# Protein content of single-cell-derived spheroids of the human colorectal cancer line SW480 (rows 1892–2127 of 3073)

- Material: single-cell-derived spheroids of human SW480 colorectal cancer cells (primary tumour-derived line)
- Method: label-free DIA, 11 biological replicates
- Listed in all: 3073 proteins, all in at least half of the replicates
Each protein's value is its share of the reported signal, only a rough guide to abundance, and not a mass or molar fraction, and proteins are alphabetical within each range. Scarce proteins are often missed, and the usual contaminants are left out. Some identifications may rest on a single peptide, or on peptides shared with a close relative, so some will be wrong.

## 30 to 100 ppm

| gene name | name |
| --- | --- |
| AAR2 | Protein AAR2 homolog |
| AATF | Protein AATF |
| ABHD11 | sn-1-specific diacylglycerol lipase ABHD11 |
| ACAD8 | Isobutyryl-CoA dehydrogenase, mitochondrial |
| ACADSB | Short/branched chain specific acyl-CoA dehydrogenase, mitochondrial |
| ACE2 | Angiotensin-converting enzyme 2 |
| AIFM2 | Ferroptosis suppressor protein 1 |
| AK4 | Adenylate kinase 4, mitochondrial |
| AKR1C2 | Aldo-keto reductase family 1 member C2 |
| ALDH3A2 | Aldehyde dehydrogenase family 3 member A2 |
| ALG13 | UDP-N-acetylglucosamine transferase subunit ALG13 |
| APOBEC3B | DNA dC->dU-editing enzyme APOBEC-3B |
| ARHGAP18 | Rho GTPase-activating protein 18 |
| ARHGEF2 | Rho guanine nucleotide exchange factor 2 |
| ARHGEF6 | Rho guanine nucleotide exchange factor 6 |
| ARL8B | ADP-ribosylation factor-like protein 8B |
| ARMC10 | Armadillo repeat-containing protein 10 |
| ATF1 | Cyclic AMP-dependent transcription factor ATF-1 |
| BAG6 | Large proline-rich protein BAG6 |
| BCAS2 | Pre-mRNA-splicing factor SPF27 |
| BLOC1S6 | Biogenesis of lysosome-related organelles complex 1 subunit 6 |
| BOP1 | Ribosome biogenesis protein BOP1 |
| BRIX1 | Ribosome biogenesis protein BRX1 homolog |
| BTF3L4 | Transcription factor BTF3 homolog 4 |
| C19orf25 | UPF0449 protein C19orf25 |
| CAB39 | Calcium-binding protein 39 |
| CAB39L | Calcium-binding protein 39-like |
| CAMK4 | Calcium/calmodulin-dependent protein kinase type IV |
| CARM1 | Histone-arginine methyltransferase CARM1 |
| CARS1 | Cysteine--tRNA ligase, cytoplasmic |
| CARS2 | Probable cysteine--tRNA ligase, mitochondrial |
| CCNB1 | G2/mitotic-specific cyclin-B1 |
| CD2AP | CD2-associated protein |
| CDK11B/CDK11A | Cyclin-dependent kinase 11B |
| CENPV | Centromere protein V |
| CERS2 | Ceramide synthase 2 |
| CGNL1 | Cingulin-like protein 1 |
| CHLSN | Protein cholesin |
| CHMP2A | Charged multivesicular body protein 2a |
| CIAO2A | Cytosolic iron-sulfur assembly component 2A |
| CLPTM1L | Lipid scramblase CLPTM1L |
| COMMD3 | COMM domain-containing protein 3 |
| COMMD9 | COMM domain-containing protein 9 |
| CSTF2T | Cleavage stimulation factor subunit 2 tau variant |
| CWC27 | Spliceosome-associated protein CWC27 homolog |
| CWF19L1 | CWF19-like protein 1 |
| CYB5R3 | NADH-cytochrome b5 reductase 3 |
| CYP51A1 | Lanosterol 14-alpha demethylase |
| DCAF7 | DDB1- and CUL4-associated factor 7 |
| DDX23 | Probable ATP-dependent RNA helicase DDX23 |
| DDX27 | Probable ATP-dependent RNA helicase DDX27 |
| DHRS7 | Dehydrogenase/reductase SDR family member 7 |
| DNAJC2 | DnaJ homolog subfamily C member 2 |
| DNMT1 | DNA (cytosine-5)-methyltransferase 1 |
| DPM1 | Dolichol-phosphate mannosyltransferase subunit 1 |
| DTX4 | E3 ubiquitin-protein ligase DTX4 |
| EBP | 3-beta-hydroxysteroid-Delta(8),Delta(7)-isomerase |
| EMC1 | ER membrane protein complex subunit 1 |
| EMG1 | Ribosomal RNA small subunit methyltransferase NEP1 |
| EPB41L2 | Band 4.1-like protein 2 |
| EPS8 | Epidermal growth factor receptor kinase substrate 8 |
| ESRP1 | Epithelial splicing regulatory protein 1 |
| EXOSC6 | Exosome complex component MTR3 |
| FAM3C | Protein FAM3C |
| FIP1L1 | Pre-mRNA 3'-end-processing factor FIP1 |
| FLAD1 | FAD synthase |
| FLOT2 | Flotillin-2 |
| FTSJ3 | pre-rRNA 2'-O-ribose RNA methyltransferase FTSJ3 |
| FUS | RNA-binding protein FUS |
| GBA3 | Cytosolic beta-glucosidase |
| GLG1 | Golgi apparatus protein 1 |
| GNPDA1 | Glucosamine-6-phosphate deaminase 1 |
| GRK2 | Beta-adrenergic receptor kinase 1 |
| GTF2E1 | General transcription factor IIE subunit 1 |
| GTF3C4 | General transcription factor 3C polypeptide 4 |
| HARS2 | Histidine--tRNA ligase, mitochondrial |
| HDAC4 | Histone deacetylase 4 |
| HEATR3 | HEAT repeat-containing protein 3 |
| HMBS | Porphobilinogen deaminase |
| HSD17B11 | Estradiol 17-beta-dehydrogenase 11 |
| IDH3G | Isocitrate dehydrogenase [NAD] subunit gamma, mitochondrial |
| IK | Protein Red |
| IMPDH1 | Inosine-5'-monophosphate dehydrogenase 1 |
| INF2 | Inverted formin-2 |
| INTS14 | Integrator complex subunit 14 |
| ISOC2 | Isochorismatase domain-containing protein 2 |
| KIFBP | KIF-binding protein |
| LARP4 | La-related protein 4 |
| LCMT2 | tRNA wybutosine-synthesizing protein 4 |
| LDAH | Lipid droplet-associated hydrolase |
| LGMN | Legumain |
| LMCD1 | LIM and cysteine-rich domains protein 1 |
| LPP | Lipoma-preferred partner |
| LRRC40 | Leucine-rich repeat-containing protein 40 |
| LRRFIP1 | Leucine-rich repeat flightless-interacting protein 1 |
| LRRK1 | Leucine-rich repeat serine/threonine-protein kinase 1 |
| LYPLA2 | Acyl-protein thioesterase 2 |
| MAGED2 | Melanoma-associated antigen D2 |
| MCRIP1 | Mapk-regulated corepressor-interacting protein 1 |
| MCU | Calcium uniporter protein, mitochondrial |
| MKI67 | Proliferation marker protein Ki-67 |
| MMUT | Methylmalonyl-CoA mutase, mitochondrial |
| MORF4L1 | Mortality factor 4-like protein 1 |
| MORF4L2 | Mortality factor 4-like protein 2 |
| MPI | Mannose-6-phosphate isomerase |
| MPZL1 | Myelin protein zero-like protein 1 |
| MRPL22 | Large ribosomal subunit protein uL22m |
| MRPL24 | Large ribosomal subunit protein uL24m |
| MRPL44 | Large ribosomal subunit protein mL44 |
| MRPL45 | Large ribosomal subunit protein mL45 |
| MRPS25 | Small ribosomal subunit protein mS25 |
| MRPS28 | Small ribosomal subunit protein bS1m |
| MRPS31 | Small ribosomal subunit protein mS31 |
| MRPS6 | Small ribosomal subunit protein bS6m |
| MSH6 | DNA mismatch repair protein Msh6 |
| MTA2 | Metastasis-associated protein MTA2 |
| MTCH2 | Mitochondrial carrier homolog 2 |
| MVD | Diphosphomevalonate decarboxylase |
| MVK | Mevalonate kinase |
| NAPG | Gamma-soluble NSF attachment protein |
| NCAPD2 | Condensin complex subunit 1 |
| NCBP2 | Nuclear cap-binding protein subunit 2 |
| NDUFB9 | NADH dehydrogenase [ubiquinone] 1 beta subcomplex subunit 9 |
| NFYC | Nuclear transcription factor Y subunit gamma |
| NHP2 | H/ACA ribonucleoprotein complex subunit 2 |
| NIPSNAP3A | Protein NipSnap homolog 3A |
| NRAS | GTPase NRas |
| NSDHL | Sterol-4-alpha-carboxylate 3-dehydrogenase, decarboxylating |
| NT5DC1 | 5'-nucleotidase domain-containing protein 1 |
| NUP214 | Nuclear pore complex protein Nup214 |
| NUP35 | Nucleoporin NUP35 |
| OSTC | Oligosaccharyltransferase complex subunit OSTC |
| OTUD6B | Deubiquitinase OTUD6B |
| P4HA1 | Prolyl 4-hydroxylase subunit alpha-1 |
| PAIP1 | Polyadenylate-binding protein-interacting protein 1 |
| PDCD4 | Programmed cell death protein 4 |
| PDHX | Pyruvate dehydrogenase protein X component, mitochondrial |
| PDK3 | [Pyruvate dehydrogenase (acetyl-transferring)] kinase isozyme 3, mitochondrial |
| PEA15 | Astrocytic phosphoprotein PEA-15 |
| PEX5 | Peroxisomal targeting signal 1 receptor |
| PFKL | ATP-dependent 6-phosphofructokinase, liver type |
| PHF6 | PHD finger protein 6 |
| PIP4K2C | Phosphatidylinositol 5-phosphate 4-kinase type-2 gamma |
| PITHD1 | PITH domain-containing protein 1 |
| PITPNB | Phosphatidylinositol transfer protein beta isoform |
| PMVK | Phosphomevalonate kinase |
| POFUT1 | GDP-fucose protein O-fucosyltransferase 1 |
| POLE3 | DNA polymerase epsilon subunit 3 |
| POLR2H | DNA-directed RNA polymerases I, II, and III subunit RPABC3 |
| POMP | Proteasome maturation protein |
| PPAT | Amidophosphoribosyltransferase |
| PPIL4 | Peptidyl-prolyl cis-trans isomerase-like 4 |
| PPP1R10 | Serine/threonine-protein phosphatase 1 regulatory subunit 10 |
| PPP1R14B | Protein phosphatase 1 regulatory subunit 14B |
| PPP3CB/PPP3CA | Serine/threonine-protein phosphatase 2B catalytic subunit beta isoform |
| PPP4R3A | Serine/threonine-protein phosphatase 4 regulatory subunit 3A |
| PQBP1 | Polyglutamine-binding protein 1 |
| PREB | Guanine nucleotide-exchange factor SEC12 |
| PRKACA | cAMP-dependent protein kinase catalytic subunit alpha |
| PRKAR1B | cAMP-dependent protein kinase type I-beta regulatory subunit |
| PRMT3 | Protein arginine N-methyltransferase 3 |
| PRPF40A | Pre-mRNA-processing factor 40 homolog A |
| PSMB2 | Proteasome subunit beta type-2 |
| PSME3IP1 | PSME3-interacting protein |
| PTK7 | Inactive tyrosine-protein kinase 7 |
| PTRH2 | Peptidyl-tRNA hydrolase 2, mitochondrial |
| PYCR2 | Pyrroline-5-carboxylate reductase 2 |
| RAD21 | Double-strand-break repair protein rad21 homolog |
| RALB | Ras-related protein Ral-B |
| RAP2C | Ras-related protein Rap-2c |
| RBM17 | Splicing factor 45 |
| RBM6 | RNA-binding protein 6 |
| RCOR1 | REST corepressor 1 |
| RFC2 | Replication factor C subunit 2 |
| RHEB | GTP-binding protein Rheb |
| RHOC | Rho-related GTP-binding protein RhoC |
| RNMT | mRNA cap guanine-N(7) methyltransferase |
| RPS27L | Ribosomal protein eS27-like |
| RRP15 | RRP15-like protein |
| RRP9 | U3 small nucleolar RNA-interacting protein 2 |
| RTF2 | Replication termination factor 2 |
| SAMHD1 | Deoxynucleoside triphosphate triphosphohydrolase SAMHD1 |
| SART1 | U4/U6.U5 tri-snRNP-associated protein 1 |
| SCO1 | Protein SCO1 homolog, mitochondrial |
| SDF2L1 | Stromal cell-derived factor 2-like protein 1 |
| SDHB | Succinate dehydrogenase [ubiquinone] iron-sulfur subunit, mitochondrial |
| SELENOH | Selenoprotein H |
| SETD3 | Actin-histidine N-methyltransferase |
| SF3A2 | Splicing factor 3A subunit 2 |
| SLC16A3 | Monocarboxylate transporter 4 |
| SLC39A1 | Zinc transporter ZIP1 |
| SMARCB1 | SWI/SNF-related matrix-associated actin-dependent regulator of chromatin subfamily B member 1 |
| SMARCC1 | SWI/SNF complex subunit SMARCC1 |
| SMC3 | Structural maintenance of chromosomes protein 3 |
| SNAP29 | Synaptosomal-associated protein 29 |
| SNRNP70 | U1 small nuclear ribonucleoprotein 70 kDa |
| SNRPD1 | Small nuclear ribonucleoprotein Sm D1 |
| SPAG9 | C-Jun-amino-terminal kinase-interacting protein 4 |
| SPCS1 | Signal peptidase complex subunit 1 |
| SPRYD4 | SPRY domain-containing protein 4 |
| STUB1 | E3 ubiquitin-protein ligase CHIP |
| SURF4 | Surfeit locus protein 4 |
| TAB1 | TGF-beta-activated kinase 1 and MAP3K7-binding protein 1 |
| TBCE | Tubulin-specific chaperone E |
| TCERG1 | Transcription elongation regulator 1 |
| TESC | Calcineurin B homologous protein 3 |
| TEX10 | Testis-expressed protein 10 |
| TIMM44 | Mitochondrial import inner membrane translocase subunit TIM44 |
| TMOD2 | Tropomodulin-2 |
| TMX2 | Thioredoxin-related transmembrane protein 2 |
| TMX3 | Protein disulfide-isomerase TMX3 |
| TXLNG | Gamma-taxilin |
| TYMS | Thymidylate synthase |
| UBE2C | Ubiquitin-conjugating enzyme E2 C |
| UBE2S | Ubiquitin-conjugating enzyme E2 S |
| UBE4A | Ubiquitin conjugation factor E4 A |
| UBR7 | Putative E3 ubiquitin-protein ligase UBR7 |
| UNC45A | Protein unc-45 homolog A |
| UROD | Uroporphyrinogen decarboxylase |
| USP10 | Ubiquitin carboxyl-terminal hydrolase 10 |
| USP11 | Ubiquitin carboxyl-terminal hydrolase 11 |
| USP24 | Ubiquitin carboxyl-terminal hydrolase 24 |
| USP9X | Ubiquitin carboxyl-terminal hydrolase 9X |
| VAMP8 | Vesicle-associated membrane protein 8 |
| WBP2 | WW domain-binding protein 2 |
| WDR36 | WD repeat-containing protein 36 |
| WDR43 | WD repeat-containing protein 43 |
| WNK1 | Serine/threonine-protein kinase WNK1 |
| WTAP | Pre-mRNA-splicing regulator WTAP |
| XPOT | Exportin-T |
| XRCC1 | DNA repair protein XRCC1 |
| YLPM1 | YLP motif-containing protein 1 |
| YRDC | Threonylcarbamoyl-AMP synthase |
| ZC3H15 | Zinc finger CCCH domain-containing protein 15 |
| ZMAT2 | Zinc finger matrin-type protein 2 |
| ZNRD2 | Protein ZNRD2 |